# pdia3, Protein disulfide-isomerase, Danio rerio

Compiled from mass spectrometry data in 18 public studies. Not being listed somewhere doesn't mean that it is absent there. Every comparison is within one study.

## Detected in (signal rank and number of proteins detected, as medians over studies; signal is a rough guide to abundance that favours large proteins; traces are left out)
PAC2 cells [no. 45 of 6400 (1 study)]
liver [no. 96 of 3000 (2 studies, 94 to 99)]
larva [no. 120 of 3700 (2 studies, 54 to 180)]
sperm [no. 140 of 4700 (1 study)]
atrium [no. 220 of 5300 (1 study)]
testis [no. 110 of 1100 (1 study)]
embryo [no. 160 of 1500 (3 studies, 120 to 170)]
ventricle [no. 330 of 5000 (1 study)]
larval trunk [no. 460 of 5700 (1 study)]
eye [no. 260 of 1700 (2 studies, 210 to 310)]
heart atrium [no. 340 of 830 (1 study)]
medulla oblongata [no. 310 of 580 (1 study)]
gut [no. 320 of 480 (1 study)]
telencephalon [no. 410 of 700 (1 study)]

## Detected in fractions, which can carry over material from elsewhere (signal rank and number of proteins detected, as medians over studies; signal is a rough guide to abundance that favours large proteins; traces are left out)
retina photoreceptors, outer segments [no. 130 of 1000 (1 study)]
skeletal muscle, mitochondria [no. 190 of 1100 (1 study)]
lens, nucleus [no. 440 of 1500 (1 study)]

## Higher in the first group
day 18 (early stationary phase) vs day 7 (mid-exponential phase) [zebrafish PAC2 embryonic cell line cultured cells]: 1.5x (n=3)